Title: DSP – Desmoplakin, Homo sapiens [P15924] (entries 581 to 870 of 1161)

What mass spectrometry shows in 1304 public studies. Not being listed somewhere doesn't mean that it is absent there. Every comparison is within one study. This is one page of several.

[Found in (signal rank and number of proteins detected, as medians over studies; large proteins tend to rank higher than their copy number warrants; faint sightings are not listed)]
* U-87 MG cells  no. 2500 of 5400 (2 studies, 740 to 4400)
* WM-266-4 cells  no. 1700 of 2500 (1 study)
* GSC456 glioblastoma stem cells  no. 2900 of 7000 (1 study)
* ES-2 cells  no. 2500 of 4800 (1 study)
* myotubes  no. 2200 of 3700 (2 studies, 1400 to 2900)
* low-density neutrophils  no. 2000 of 3200 (1 study)
* Ewing sarcoma xenograft tumors (Homo sapiens with Mus musculus)  no. 2700 of 5600 (1 study)
* prefrontal cortex  no. 3400 of 8500 (1 study)
* BE(2)-C cells  no. 3200 of 7400 (1 study)
* 143B cells  no. 2500 of 4500 (1 study)
* brain  no. 2600 of 5100 (3 studies, 1900 to 3000)
* medulloblastoma  no. 3200 of 7700 (2 studies, 2100 to 4400)
* RKO cells  no. 2200 of 3500 (3 studies, 50 to 2800)
* IMR-90 cells  no. 3200 of 7500 (1 study)
* cerebellum  no. 2300 of 3800 (1 study)
* vertebra  no. 2900 of 5700 (1 study)
* TEX cells  no. 3100 of 6800 (1 study)
* occipital cortex  no. 2300 of 3800 (1 study)
* brainstem organoids  no. 2100 of 3000 (1 study)
* pluripotent stem cells  no. 2900 of 5600 (1 study)
* SUM159PT cells  no. 2900 of 5600 (3 studies, 260 to 4100)
* monocyte-derived macrophages  no. 2800 of 5100 (2 studies, 2600 to 3000)
* SK-N-BE(2) cells (Homo sapiens with Human alphaherpesvirus 3)  no. 2900 of 5600 (1 study)
* blood  no. 2300 of 3400 (1 study)
* tumor pericytes  no. 3000 of 5600 (1 study)
* dentate gyrus  no. 2800 of 4900 (1 study)
* pluripotent stem cell-derived neurons  no. 2600 of 4100 (1 study)
* CD8+ CAR-T cells  no. 3300 of 6400 (1 study)
* THP-1 cells  no. 2900 of 5000 (4 studies, 2700 to 3500)
* premotor cortex  no. 2500 of 3700 (1 study)
* perirhinal cortex  no. 3000 of 4900 (1 study)
* CD4+ CAR-T cells  no. 3000 of 5100 (1 study)
* Panc-1 cells  no. 3600 of 7200 (4 studies, 2600 to 4100)
* entorhinal cortex  no. 3000 of 4800 (1 study)
* peripheral blood leukemia cells  no. 3300 of 5600 (1 study)
* MRC-5 cells (Homo sapiens with Simian adenovirus Y25 with Severe acute respiratory syndrome coronavirus 2)  no. 3400 of 5900 (1 study)
* MRC-5 cells  no. 3400 of 5900 (1 study)
* umbilical vein endothelial cells  no. 3400 of 5900 (3 studies, 3300 to 3500)
* iPSC-derived cortical neurons  no. 3000 of 4600 (1 study)
* HFFF-TERT fibroblasts (Homo sapiens with human cytomegalovirus)  no. 3800 of 7300 (1 study)
* iPSC-derived dopaminergic neurons  no. 4200 of 8800 (1 study)
* iPSC-derived astrocytes  no. 3800 of 6900 (3 studies, 1800 to 3900)
* NALM-6 cells  no. 4100 of 8100 (1 study)
* LGG275 astrocytoma cells  no. 3400 of 5300 (1 study)
* U2OS cells  no. 3400 of 5400 (3 studies, 1300 to 6000)
* liver endothelial cells  no. 4300 of 8400 (1 study)
* iPSC-derived macrophages  no. 3400 of 5300 (1 study)
* SK-MEL-147 cells  no. 4200 of 8000 (1 study)
* HL-60 cells  no. 3700 of 5900 (1 study)
* iPSC-derived neurons  no. 3900 of 6300 (2 studies, 2100 to 5600)
* memory T cells  no. 3600 of 5500 (1 study)
* articular chondrocytes  no. 4200 of 7200 (1 study)
* Jurkat cells  no. 4300 of 7500 (3 studies, 3700 to 4900)
* SEM cells  no. 4500 of 8100 (1 study)
* MEL202 R625G-DEG cells  no. 4600 of 7900 (1 study)
* LX-2 cells  no. 4600 of 7300 (2 studies, 4400 to 4900)
* ovarian clear cell carcinoma cells  no. 4200 of 6100 (1 study)
* OV81.2 cells  no. 4600 of 7200 (1 study)
* microglia  no. 4900 of 7200 (1 study)
* aortic endothelial cells  no. 6000 of 8600 (1 study)

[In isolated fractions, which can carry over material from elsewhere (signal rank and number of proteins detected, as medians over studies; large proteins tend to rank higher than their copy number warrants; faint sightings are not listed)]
* NCI-H358 tumoroids, extracellular matrix extract  no. 2 of 2500 (1 study)
* Caco-2 cells, membranes  no. 3 of 2600 (1 study)
* stomach, ultrafiltrate fraction (<10 kDa)  no. 3 of 410 (1 study)
* skin, soluble ECM extract  no. 4 of 700 (1 study)
* BxPC-3 cells, extracellular vesicles  no. 5 of 650 (1 study)
* PNT2 cells, membranes  no. 12 of 3000 (1 study)
* skin, amyloid fibril extract  no. 10 of 1900 (1 study)
* keratinocytes, integrin adhesion complexes  no. 9 of 1500 (1 study)
* SK-BR-3 cells, membranes  no. 12 of 2500 (1 study)
* Huh7 cells, nucleus  no. 17 of 4200 (1 study)
* colorectal cancer organoids, culture medium  no. 32 of 3700 (1 study)
* bronchial epithelial cells, apical secretome  no. 13 of 500 (1 study)
* left ventricle, extracellular matrix  no. 8 of 190 (1 study)
* NCI-H358 cells in decellularized lung scaffold, extracellular matrix extract (Homo sapiens with Rattus norvegicus)  no. 32 of 3000 (1 study)
* stomach, ultrafiltrate below 10 kDa  no. 26 of 1700 (1 study)
* stromal vascular fraction, extracellular vesicles  no. 13 of 390 (1 study)
* gastric mucus, mucus  no. 23 of 970 (1 study)
* salivary pellicle, 3-min pellicle  no. 16 of 350 (1 study)
* breast cancer bone metastatic cells, Dact1 condensates  no. 28 of 1100 (1 study)
* HEK293T cells, polyG inclusions  no. 21 of 520 (1 study)
* MDA-MB-231 cells, cell surface  no. 20 of 450 (1 study)
* breast, extracellular matrix  no. 22 of 540 (1 study)
* LNCaP cells, extracellular vesicles  no. 61 of 3800 (1 study)
* Huh7 cells, cytoplasm  no. 80 of 5700 (1 study)
* HBEC34-KT cells, culture medium  no. 78 of 5000 (1 study)
* salivary pellicle, pellicle  no. 24 of 450 (1 study)
* SH-SY5Y cells, mitochondria  no. 66 of 3000 (1 study)
* pancreatic stellate cells, cell surface  no. 59 of 1800 (1 study)
* A549 cells, late endosomes (Homo sapiens with Influenza A virus)  no. 120 of 7200 (1 study)
* MDA-MB-468 cells, culture medium  no. 73 of 2400 (1 study)
* RPE1 cells, chromatin  no. 110 of 4600 (1 study)
* HEK293 cells, chromatin  no. 110 of 4500 (1 study)
* HCT116 cells, mitochondria  no. 88 of 2700 (1 study)
* colorectal cancer cell lines, culture medium  no. 110 of 4100 (1 study)
* A549 cells, early endosomes (Homo sapiens with Influenza A virus)  no. 150 of 7400 (1 study)
* cancer-associated fibroblasts, culture medium  no. 130 of 4100 (1 study)
* BxPC-3 cells, extracellular vesicles (Homo sapiens with Rattus norvegicus)  no. 63 of 960 (1 study)
* glomerulus, extracellular matrix-enriched fraction  no. 67 of 1100 (1 study)
* BxPC-3 cells, culture medium  no. 100 of 2600 (1 study)
* bronchial epithelial cells, mucus  no. 130 of 4000 (1 study)
* prefrontal cortex, small extracellular vesicles  no. 47 of 440 (1 study)
* platelets, secretome  no. 99 of 1900 (1 study)
* KG-1a cells, SMA-resistant membranes  no. 120 of 2700 (1 study)
* kidney tubulointerstitium, extracellular matrix-enriched fraction  no. 90 of 1500 (1 study)
* LS1034 cells, culture medium  no. 170 of 5700 (1 study)
* adipocytes, extracellular vesicles  no. 72 of 920 (1 study)
* HEK293 cells, Sarkosyl-soluble fraction  no. 140 of 3300 (1 study)
* MCF-7 cells, extracellular vesicles  no. 110 of 2100 (3 studies, 37 to 140)
* H1299 cells, nuclear inclusions  no. 160 of 3300 (1 study)
* PC-3 cells, extracellular vesicles  no. 140 of 2300 (2 studies, 37 to 230)
* OE21 cells, culture medium  no. 100 of 1200 (1 study)
* brain microvessels, microvessels  no. 120 of 1600 (1 study)
* 16HBE14o- cells, extracellular vesicles  no. 85 of 830 (1 study)
* RPE-1 cells, cell-derived extracellular matrix  no. 100 of 1200 (1 study)
* UL3 cells, acid-soluble proteins  no. 57 of 340 (1 study)
* nasal epithelial cells, mucus  no. 200 of 4000 (1 study)
* T24 cells, extracellular matrix  no. 95 of 880 (1 study)
* HepG2 cells, mitochondria  no. 140 of 1700 (1 study)
* kidney tubulointerstitium, cellular fraction  no. 150 of 2000 (1 study)
* glomerulus, cellular fraction  no. 160 of 2300 (1 study)
* HNSCC cell lines, culture medium  no. 190 of 3000 (1 study)
* lung microvascular endothelial cells, culture medium  no. 60 of 300 (1 study)
* Jurkat cells, extracellular vesicles  no. 140 of 1600 (1 study)
* Caco-2 cells, extracellular vesicles  no. 150 of 1700 (1 study)
* pancreatic cancer cell lines, culture medium  no. 240 of 4100 (1 study)
* blood plasma, extracellular vesicles (Mus musculus with Homo sapiens with Plasmodium vivax)  no. 59 of 250 (1 study)
* HEK293T cells, FUS droplets  no. 180 of 2400 (1 study)
* adipocytes, mitochondria  no. 170 of 2000 (1 study)
* cerebral cortex, synaptoneurosomes  no. 280 of 5400 (1 study)
* spinal microtissues, culture medium  no. 120 of 830 (1 study)
* HEK293T cells, SEC61b-positive ER membrane vesicles  no. 170 of 1700 (1 study)
* HF-TERT fibroblasts, cell surface (Homo sapiens with human cytomegalovirus)  no. 170 of 1700 (1 study)
* HCT116 cells, nucleoli  no. 130 of 970 (1 study)
* lung cancer cell lines, culture medium  no. 270 of 4100 (1 study)
* BV-173 cells, cell surface  no. 210 of 2500 (1 study)
* keratinocytes, culture medium  no. 160 of 1400 (2 studies, 120 to 190)
* pancreatic cancer stem cells, culture medium  no. 160 of 1400 (1 study)
* trophectoderm stem cells, cell surface  no. 150 of 1000 (1 study)
* HCT116 cells, nucleus  no. 260 of 3100 (4 studies, 93 to 910)
* liver, low-speed pellet  no. 280 of 3600 (1 study)
* HFFF-TERT fibroblasts, cell surface  no. 210 of 1900 (2 studies, 190 to 230)
* MCF-12F cells, mitochondria  no. 220 of 2100 (1 study)
* REH cells, cell surface  no. 240 of 2300 (1 study)
* DiFi cells, extracellular nanoparticles  no. 180 of 1300 (1 study)
* SW480 cells, extracellular vesicles  no. 230 of 2000 (1 study)
* fetal cortex cerebroids, insoluble extracellular matrix fraction  no. 260 of 2500 (1 study)
* T47D cells, mitochondria  no. 240 of 2100 (1 study)
* placenta, extracellular matrix  no. 170 of 1100 (1 study)
* lung, extracellular vesicles  no. 230 of 1800 (1 study)
* HEK293T cells, microsomes  no. 440 of 6400 (1 study)
* HEK293T cells, REEP5-positive ER membrane vesicles  no. 330 of 3700 (1 study)
* N/TERT keratinocytes, cell surface  no. 290 of 2800 (1 study)
* HaCaT cells, cell surface  no. 180 of 1100 (1 study)
* skin, cellular extract  no. 220 of 1500 (1 study)
* adipose-derived stem cells, culture medium  no. 150 of 700 (1 study)
* SEM cells, cell surface  no. 280 of 2400 (1 study)
* Kelly cells, culture medium  no. 150 of 690 (1 study)
* KOPN-8 cells, cell surface  no. 270 of 2100 (1 study)
* LoVo cells, extracellular vesicles  no. 260 of 2000 (1 study)
* PC-3 cells, membranes  no. 390 of 4600 (1 study)
* naive pluripotent stem cells, chromatin  no. 440 of 5600 (1 study)
* MEG-01 cells, secretome  no. 290 of 2300 (1 study)
* PANC-1 cells, culture medium  no. 230 of 1400 (2 studies, 200 to 260)
* blood plasma, depleted of abundant proteins  no. 260 of 1800 (6 studies, 110 to 1400)
* BEL-1 cells, cell surface  no. 300 of 2300 (1 study)
* monocytes, cell surface  no. 140 of 500 (1 study)
* COLO 205 cells, extracellular vesicles  no. 290 of 2100 (1 study)
* RKO cells, culture medium  no. 300 of 2200 (1 study)
* CD14+ monocytes, cell surface  no. 140 of 500 (1 study)
* TOM-1 cells, cell surface  no. 310 of 2300 (1 study)
* HaCaT cells, culture medium  no. 230 of 1200 (2 studies, 190 to 270)
* SUP-B15 cells, cell surface  no. 320 of 2300 (1 study)
* OVCAR-8 cells, cell surface  no. 240 of 1300 (1 study)
* HUVEC, extracellular matrix deposit  no. 290 of 1700 (1 study)
* urine, extracellular vesicles  no. 190 of 770 (5 studies, 62 to 430)
* MIA PaCa-2 cells, culture medium  no. 230 of 1100 (1 study)
* PLB-985 cells, extracellular vesicles (Homo sapiens with Aspergillus fumigatus)  no. 280 of 1500 (1 study)
* kidney organoids, extracellular matrix  no. 420 of 3500 (1 study)
* kidney organoids, cellular fraction  no. 460 of 4100 (1 study)
* THP-1 cells, culture medium  no. 320 of 2000 (1 study)
* HT-29 cells, extracellular vesicles  no. 350 of 2300 (1 study)
* aorta, anion exchange late peak  no. 290 of 1700 (1 study)
* MCF7 cells, nucleus  no. 230 of 980 (1 study)
* HEK293 cells, mitochondria  no. 430 of 3400 (5 studies, 240 to 1600)
* LAPC-4 cells, extracellular vesicles  no. 600 of 5600 (1 study)
* RPE1 cells, DNA-protein cross-links  no. 370 of 2200 (1 study)
* MCF10A cells, extracellular vesicles  no. 310 of 1500 (2 studies, 190 to 440)
* U2OS cells, mitochondria  no. 370 of 2100 (1 study)
* HCT116 cells, extracellular vesicles  no. 350 of 1800 (1 study)
* PANC-1 cells, extracellular vesicles  no. 410 of 2500 (1 study)
* saliva, extracellular vesicles  no. 280 of 1100 (1 study)
* mesenchymal stromal cells, extracellular vesicles  no. 410 of 2200 (1 study)
* PANC-1 cells, cell surface  no. 330 of 1400 (1 study)
* MOLM-14 cells, extracellular vesicles  no. 470 of 2800 (1 study)
* OMM2.5 cells, extracellular vesicles  no. 360 of 1600 (1 study)
* HCT116 cells, membranes  no. 500 of 3100 (2 studies, 390 to 610)
* angular gyrus, sarkosyl-insoluble fraction  no. 780 of 7500 (1 study)
* MDA-MB-231 cells, mitochondria  no. 430 of 2100 (1 study)
* KM12L4a cells, culture medium  no. 520 of 2700 (1 study)
* PLB-985 cells, extracellular vesicles  no. 390 of 1500 (1 study)
* RS4;11 cells, cell surface  no. 550 of 2600 (1 study)
* SW480 cells, culture medium  no. 510 of 2200 (1 study)
* liver, RIPA-insoluble fraction  no. 430 of 1600 (1 study)
* spinal cord, synaptoneurosomes  no. 860 of 5500 (1 study)
* MIHA cells, extracellular vesicles  no. 490 of 1800 (1 study)
* MCF7 cells, membrane and organelle fraction  no. 510 of 1800 (1 study)
* retina, RIPA buffer extract  no. 820 of 4600 (1 study)
* HEK293 cells, exported nanoparticle-condensate complexes  no. 610 of 2500 (1 study)
* BLaER1 cells, chromatin  no. 860 of 4800 (1 study)
* white matter, extracellular vesicles  no. 750 of 3500 (1 study)
* Caco-2 cells, culture medium  no. 590 of 2200 (1 study)
* Man-13 embryonic stem cells, culture medium  no. 610 of 2300 (1 study)
* HEK293 cells, polysome fractions 11-20  no. 610 of 2300 (1 study)
* HEK293F cells, nucleus  no. 920 of 5100 (1 study)
* DOK cells, migrasomes  no. 610 of 2300 (1 study)
* HEK293T cells, extracellular vesicles  no. 830 of 4200 (1 study)
* HT-29 cells, culture medium  no. 610 of 2200 (1 study)
* HCT116 cells, cytoplasm  no. 720 of 3000 (2 studies)
* AMO-1 cells, cell surface  no. 790 of 3400 (1 study)
* fetal cortex cerebroids, soluble ECM fraction  no. 760 of 2800 (1 study)
* HEK293 cells, soluble fraction  no. 970 of 4300 (1 study)
* MDA-MB-231 cells, nucleus  no. 1000 of 4600 (1 study)
* HEK293 cells, polysome fractions 9-10  no. 820 of 2900 (1 study)
* cerebral cortex, microvessels  no. 1300 of 6100 (1 study)
* vascular smooth muscle cells, extracellular vesicles  no. 1000 of 3900 (1 study)
* ASC52telo cells, extracellular vesicles  no. 1000 of 3700 (1 study)
* HEK293 cells, cytosol  no. 1000 of 3500 (1 study)
* virions (Zaire ebolavirus with Homo sapiens)  no. 1000 of 3300 (1 study)
* 16HBE14o- cells, microvesicles  no. 1100 of 3800 (1 study)
* 16HBE14o- cells, microvesicles (Homo sapiens with Mycobacteroides abscessus)  no. 1300 of 4500 (1 study)
* iPSC-derived cardiac fibroblast matrix, decellularized extracellular matrix  no. 1600 of 5700 (1 study)
* metastatic melanoma tissue, extracellular vesicles  no. 1700 of 6000 (1 study)
* IMR-90 cells, insoluble fraction  no. 2100 of 7300 (1 study)

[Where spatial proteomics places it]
* actin cytoskeleton, cytosol  HEK293 cells
* cytosol  SGBS preadipocytes
* large ribosomal subunit  iPSC-CMs
* cytoplasm  HCT116 cells

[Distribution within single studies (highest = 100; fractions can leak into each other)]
* HCC70 cells 100, HCC1187 cells 83, HCC1937 cells 67, MCF7 cells 62, down to BT-549 cells 28
* HCC1599 cells 100, MDA-MB-468 cells 72, HCC1937 cells 49, MDA-MB-231 cells 36, down to BT-549 cells 21
* hepatocytes 100, Kupffer cells 19, hepatic stellate cells 12, liver sinusoidal endothelial cells 7
* embryoid bodies 100, induced pluripotent stem cells 41, foreskin fibroblasts 33
* HT-29 cells 100, induced pluripotent stem cells 32, RKO cells 7
* embryoid bodies 100, foreskin fibroblasts 27, embryonic stem cells 22
* REH cells cell surface 100, BV-173 cells cell surface 95, SEM cells cell surface 78, TOM-1 cells cell surface 73, down to EBV B lymphoblastoid cells cell surface 6
* epidermis 100, stratum corneum 38, dermis 3, subcutis 2
* KYSE-270 cells 100, TT cells 63, SU.86.86 cells 28, COR-L24 cells 4
* Caco-2 cells membranes 100, PNT2 cells membranes 48, SK-BR-3 cells membranes 34
* MKN cells 100, NUGC cells 2, HFE cells 2
* iPSC-derived endothelial cells 100, induced pluripotent stem cells 74, HUVEC 31
* CAL-33 cells 100, HEK293T cells 11, Jurkat cells 5, SK-N-AS cells 4
* skull 100, vertebra 56, pelvis 23
* HuH-6 cells 100, Hep3B cells 64, HepG2 cells 47, PLC/PRF/5 cells 35, down to PH5CH hepatocytes 1
* A431 cells 100, MCF7 cells 76, NCI-H1975 cells 58, LPS141 cells 8, down to Jurkat cells 2
* Panc 10.05 cells 100, AsPC-1 cells 60, SW1990 cells 53, HPAC cells 51, down to PANC-1 cells 9
* HepG2 cells 100, A549 cells 96, MCF7 cells 93, HEK293 cells 83, down to K562 cells 3
* Huh-6 cells 100, Hep3B cells 64, HepG2 cells 46, PLC/PRF/5 cells 35, down to PH5CH cells 1
* NCI-H1975 cells culture medium 100, NCI-H1437 cells culture medium 91, NCI-H23 cells culture medium 28
* fractions of blood plasma: whole 100, depleted of abundant proteins 26
* pancreatic stellate cells 100, PANC-1 and stellate cell co-culture 22
* NIH:OVCAR-3 cells 100, KURAMOCHI cells 77, SK-OV-3 cells 49, A2780 cells 43, down to OVSAHO cells 31
* MCF10A cells 100, MDA-MB-231 cells 7, BT-549 cells 1
* fractions of HEK293T cells: SEC61b-positive ER membrane vesicles 100, whole 70, microsomes 57
* fractions of MDA-MB-231 cells: large extracellular vesicles 100, small extracellular vesicles 19, motile vesicles 18, blebbisomes 17

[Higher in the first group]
* CR-1-31-B (10 nM, 36 h) vs DMSO [human A375 melanoma cells]: 1.7× (n=4)
* NS1 G184R vs NS1 G184 virus (F103/M106 background) [human A549 cells]: 1.9× (n=6)
* NS1 G184R vs NS1 G184 virus (dsRNA-binding mutant, F103/M106 background) [human A549 cells]: 1.8× (n=6)
* about 26 weeks vs about 20 weeks of gestation [albumin-depleted amniotic fluid from pregnant women]: 1.6× (n=7)
* about 31-33 weeks vs about 20 weeks of gestation [albumin-depleted amniotic fluid from pregnant women]: 2.3× (n=7)
* osteogenic induction for 14 days vs growth medium (day 0), mock control cells [human ASC/TERT1 adipose-derived mesenchymal stem cells carrying an empty vector]: 2× (n=3)
* osteogenic induction for 14 days vs growth medium (day 0), control shRNA cells [human ASC/TERT1 adipose-derived mesenchymal stem cells carrying a control shRNA vector]: 2.6× (n=3)
* HIV-1 and SARS-CoV-2 co-infection vs mock [primary human brain astrocytes cultured from healthy cortical tissue]: 1.6× (n=3)
* prototypic OROV BeAn infection vs mock [brain organoids derived from human induced pluripotent stem cells]: 2.1× (n=3)
* 3D culture vs 2D culture [human C3A hepatocellular carcinoma cells]: 1.9× (n=3)
* schizophrenia patient-derived vs healthy control-derived [cerebral organoids (35-40 days in vitro) differentiated from human induced pluripotent stem cells]: 1.5× (n=8)
* 0.1% blood spike-in vs no blood [cerebrospinal fluid from human donors]: 4.4× (n=4)
* 1% blood spike-in vs no blood [cerebrospinal fluid from human donors]: 3.8× (n=4)
* embryoid bodies vs iPSCs [embryoid bodies differentiated from human hi12 iPSCs vs human hi12 induced pluripotent stem cells]: 2.4× (n=3)
* embryoid body differentiation vs undifferentiated stem cells [embryoid bodies differentiated from human H9 embryonic stem cells vs human H9 embryonic stem cells]: 1.5× (n=3)
* embryoid body differentiation vs undifferentiated stem cells [embryoid bodies differentiated from human HS980 embryonic stem cells vs human HS980 embryonic stem cells]: 4.4× (n=3)
* late basophilic stage vs proerythroblast/early basophilic stage [FACS-sorted erythroid cells from in vitro differentiation of human CD34+ hematopoietic stem and progenitor cells]: 2.5× (n=4)
* neoplastic parenchyma vs histologically healthy acinar parenchyma [microdissected parenchymal regions of pancreas from pancreatic ductal adenocarcinoma patients]: 1.8× (n=9)
* 5 µM clomiphene citrate (24 h) vs untreated [secretome of human fallopian tube secretory epithelial cells expanded in culture from tubal tissue]: 2.6× (n=3)
* BRG1 knockout after 8 months vs early time point [human HCT116 colorectal cancer cells]: 1.4× (n=2)
* miR-195-5p mimic vs negative control mimic [human HCT116 colorectal cancer cells]: 1.8× (n=3)
* miR-497-5p mimic vs negative control mimic [human HCT116 colorectal cancer cells]: 1.8× (n=3)
* ATP5F1B knockout vs wild type [human HEK293 cells]: 1.5× (n=3)
* day 12 of HC3X differentiation vs day 0 undifferentiated [human induced pluripotent stem cells undergoing hepatogenic differentiation]: 2.6× (n=4)
* HNF4A DNA-binding domain deletion vs wild type, at day 16 [immature hepatocytes (day 16 of differentiation) derived from human embryonic stem cells]: quantified only in Day 16 DBD mutant (n=4)
* simvastatin (25 µM, 48 h) vs vehicle control [human HepG2 cells]: 2.6× (n=3, technical repeats)
* 50 µM mitragynine (24 h) vs DMSO vehicle [human HT-29 colorectal adenocarcinoma cells]: 2× (n=5)